## ABP1 (Actin-binding protein), Saccharomyces cerevisiae [P15891]

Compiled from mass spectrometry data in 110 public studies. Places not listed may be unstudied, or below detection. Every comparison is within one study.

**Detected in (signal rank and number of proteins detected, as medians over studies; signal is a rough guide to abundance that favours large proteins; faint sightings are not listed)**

colonies | #170 of 2500 (1 study)
cultured cells | #270 of 2800 (96 studies, middle half 220 to 360)
meiotic cells | #440 of 2600 (1 study)
yeast bread (Triticum aestivum with Saccharomyces cerevisiae) | #530 of 1400 (1 study)

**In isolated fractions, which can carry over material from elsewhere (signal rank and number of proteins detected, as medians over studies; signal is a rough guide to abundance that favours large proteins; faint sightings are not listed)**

cultured cells, cytosol | #180 of 2600 (1 study)
cultured cells, 1,000 g pellet | #260 of 3900 (1 study)
cultured cells, nucleus | #260 of 3300 (1 study)
cultured cells, soluble fraction | #280 of 2700 (3 studies, 260 to 330)
cultured cells, 3,000 g pellet | #390 of 3900 (1 study)
cultured cells, 24,000 g pellet | #470 of 3400 (1 study)
cultured cells, 12,000 g pellet | #490 of 3600 (1 study)
cultured cells, 6,000 g pellet | #550 of 4000 (1 study)
cultured cells, vacuoles | #310 of 1100 (1 study)
cultured cells, crude membranes | #640 of 3500 (1 study)
cultured cells, insoluble fraction | #670 of 3000 (2 studies, 640 to 710)
cultured cells, chromatin | #850 of 4000 (1 study)
cultured cells, mitochondria | #860 of 3500 (2 studies, 840 to 890)
cultured cells, 78,000 g pellet | #780 of 2800 (1 study)

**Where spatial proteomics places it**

actin-associated | yeast cells
actin cytoskeleton | yeast cells

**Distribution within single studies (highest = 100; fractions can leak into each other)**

fractions of cultured cells: whole 100, carbonate-washed membranes 29, crude membranes 27, ER membranes, Rtn1 immunoisolation 21
fractions of cultured cells: 50 kDa filter retentate 100, 30 kDa filter retentate 43, 100 kDa filter retentate 41
fractions of cultured cells: cytosol 100, 1,000 g pellet 70, 3,000 g pellet 46, 6,000 g pellet 26, down to 78,000 g pellet 9

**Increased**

wild-type Saccharomyces cerevisiae cells grown in SCD medium | tunicamycin (4 h) vs untreated | 2.1-fold (n=4)
wild-type Saccharomyces cerevisiae cells grown in SCD medium | tunicamycin (4 h) vs untreated, in rpn4 deletion cells | 1.5-fold (n=4)
Saccharomyces cerevisiae chemostat cultures at dilution rate 0.2 per hour | nitrogen limitation (C/N 50) vs carbon limitation | 1.9-fold (n=2)
chromatin fraction of alpha-factor G1-arrested Saccharomyces cerevisiae cells | Zeocin vs untreated, in wild-type cells | 1.5-fold (n=3)
Saccharomyces cerevisiae cells | 37 °C for 60 min vs 25 °C, Hsf1-depleted Msn2/4-deleted cells | 1.8-fold (n=3)
clarified lysate of Saccharomyces cerevisiae BY4742 cells from log-phase culture | desiccated and rehydrated soluble fraction vs total lysate | 1.6-fold (n=3)
whole-cell homogenate of Saccharomyces cerevisiae (strain SSY122) cells grown in SCD medium | 2 ug/ml tunicamycin (3 h) vs untreated | 1.6-fold (n=3)
mitochondria isolated from Saccharomyces cerevisiae YPH499 cells | 37 °C vs 23 °C in wild type | 1.5-fold (n=4)

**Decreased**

Saccharomyces cerevisiae cells | 2 h recovery vs YPE growth, wild type | 1.6-fold (n=3)

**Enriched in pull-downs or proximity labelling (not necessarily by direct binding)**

anti-GFP pull-downs from rapamycin-treated Saccharomyces cerevisiae cells | eGFP-Atg8 pull-down vs untagged control | 5.8-fold (n=4)

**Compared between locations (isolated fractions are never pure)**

Saccharomyces cerevisiae cells expressing Elo3 bait grown in SCD complete medium | Elo3-isolated ER membranes vs whole cell lysate | 2.5-fold lower (n=3)
Saccharomyces cerevisiae cells expressing Rtn1 bait grown in SCD complete medium | Rtn1-isolated ER membranes vs whole cell lysate | 2.4-fold lower (n=3)

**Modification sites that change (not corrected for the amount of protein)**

S156 phosphorylation (P15891): W303 Saccharomyces cerevisiae cells synchronized in G1 with alpha factor and released | nocodazole mitotic arrest (90 min) vs early S-phase (30 min) after release from G1 | 1.4-fold lower (n=3)
S169 phosphorylation (P15891): Saccharomyces cerevisiae BY4741 cells | starvation vs exponential growth | 7.8-fold higher (n=2)
S183 phosphorylation (P15891): Saccharomyces cerevisiae cells grown in SD medium | 8 days of starvation vs exponential growth, both untreated | 7.9-fold higher (n=3)
S183 phosphorylation (P15891): Saccharomyces cerevisiae BY4741 cells | starvation vs exponential growth | 10-fold higher (n=2)
S192 phosphorylation (P15891): Saccharomyces cerevisiae cells grown in SD medium | 8 days of starvation vs exponential growth, both untreated | quantified only in day 8 untreated (n=3)
S192 phosphorylation (P15891): Saccharomyces cerevisiae BY4741 cells | starvation vs exponential growth | 7.5-fold higher (n=2)
S223 phosphorylation (P15891): Saccharomyces cerevisiae cells grown in SD medium | 8 days of starvation vs exponential growth, both untreated | 3.9-fold higher (n=3)
S257 phosphorylation (P15891): Saccharomyces cerevisiae wild-type cells grown in synthetic dextrose complete medium | nitrogen starvation vs exponential growth, wild type | 1.6-fold lower (n=6)
S282 phosphorylation (P15891): Saccharomyces cerevisiae wild-type cells grown in synthetic dextrose complete medium | nitrogen starvation vs exponential growth, wild type | 3.1-fold lower (n=6)
S291 phosphorylation (P15891): Saccharomyces cerevisiae BY4741 cells | starvation vs exponential growth | 2-fold higher (n=2)
S313 phosphorylation (P15891): Saccharomyces cerevisiae cells grown in SD medium | PKA inhibitor vs untreated, in exponential growth | 3-fold higher (n=3)
S313 phosphorylation (P15891): Saccharomyces cerevisiae cells grown in SD medium | 8 days of starvation vs exponential growth, both untreated | 8.4-fold higher (n=3)
S313 phosphorylation (P15891): Saccharomyces cerevisiae cells grown in SD medium | heat shock vs exponential growth, both untreated | 2.6-fold higher (n=3)
S313 phosphorylation (P15891): Saccharomyces cerevisiae BY4741 cells | starvation vs exponential growth | 4.1-fold higher (n=2)
S365 phosphorylation (P15891): Saccharomyces cerevisiae cells grown in SD medium | 8 days of starvation vs exponential growth, both untreated | 22-fold higher (n=3)
S365 phosphorylation (P15891): Saccharomyces cerevisiae cells grown in SD medium | heat shock vs exponential growth, both untreated | 3.4-fold higher (n=3)
S365 phosphorylation (P15891): Saccharomyces cerevisiae BY4741 cells | starvation vs exponential growth | 3.9-fold higher (n=2)
S383 phosphorylation (P15891): Saccharomyces cerevisiae wild-type cells grown in synthetic dextrose complete medium | nitrogen starvation vs exponential growth, wild type | 2-fold lower (n=6)
S383 phosphorylation (P15891): Saccharomyces cerevisiae BY4741 cells | starvation vs exponential growth | 18-fold higher (n=2)
S389 phosphorylation (P15891): W303 Saccharomyces cerevisiae cells synchronized in G1 with alpha factor and released | nocodazole mitotic arrest (90 min) vs early S-phase (30 min) after release from G1 | 1.6-fold lower (n=3)
S458 phosphorylation (P15891): Saccharomyces cerevisiae cells grown in synthetic dextrose complete medium | rapamycin for 1 h vs untreated, in npr1 deletion cells | 1.6-fold higher (n=3)
S458 phosphorylation (P15891): Saccharomyces cerevisiae cells grown in SD medium | PKA inhibitor vs untreated, in exponential growth | 3.5-fold higher (n=3)
S458 phosphorylation (P15891): Saccharomyces cerevisiae cells grown in SD medium | 8 days of starvation vs exponential growth, both untreated | 3.2-fold higher (n=3)
S475 phosphorylation (P15891): Saccharomyces cerevisiae BY4741 cells | starvation vs exponential growth | 7.5-fold higher (n=2)
S481 phosphorylation (P15891): Saccharomyces cerevisiae BY4741 cells | starvation vs exponential growth | 6.4-fold higher (n=2)
T157 phosphorylation (P15891): W303 Saccharomyces cerevisiae cells synchronized in G1 with alpha factor and released | nocodazole mitotic arrest (90 min) vs early S-phase (30 min) after release from G1 | 1.5-fold lower (n=3)
T157 phosphorylation (P15891): Saccharomyces cerevisiae BY4741 cells | starvation vs exponential growth | 20-fold higher (n=2)
T165 phosphorylation (P15891): Saccharomyces cerevisiae cells grown in synthetic dextrose complete medium | rim15 deletion vs wild type, both treated with rapamycin for 1 h | 3.2-fold lower (n=3)
T165 phosphorylation (P15891): Saccharomyces cerevisiae cells grown in SD medium | 8 days of starvation vs exponential growth, both untreated | 6.1-fold higher (n=3)
T165 phosphorylation (P15891): Saccharomyces cerevisiae BY4741 cells | starvation vs exponential growth | 8.3-fold higher (n=2)
T181 phosphorylation (P15891): Saccharomyces cerevisiae cells grown in SD medium | 8 days of starvation vs exponential growth, both untreated | 8-fold higher (n=3)
T181 phosphorylation (P15891): Saccharomyces cerevisiae wild-type cells grown in synthetic dextrose complete medium | nitrogen starvation vs exponential growth, wild type | 1.8-fold lower (n=6)
T181 phosphorylation (P15891): Saccharomyces cerevisiae BY4741 cells | starvation vs exponential growth | 2.9-fold higher (n=2)
T181 and/or S183 phosphorylation (P15891): Saccharomyces cerevisiae BY4741 and GAL1-PPZ1 strain cells grown on raffinose and shifted to galactose | Ppz1 overexpression vs wild type, 240 min in galactose | 2.1-fold higher (n=4)
T253 phosphorylation (P15891): Saccharomyces cerevisiae wild-type cells grown in synthetic dextrose complete medium | nitrogen starvation vs exponential growth, wild type | 1.6-fold lower (n=6)
T526 phosphorylation (P15891): Saccharomyces cerevisiae wild-type cells grown in synthetic dextrose complete medium | nitrogen starvation vs exponential growth, wild type | 1.8-fold higher (n=6)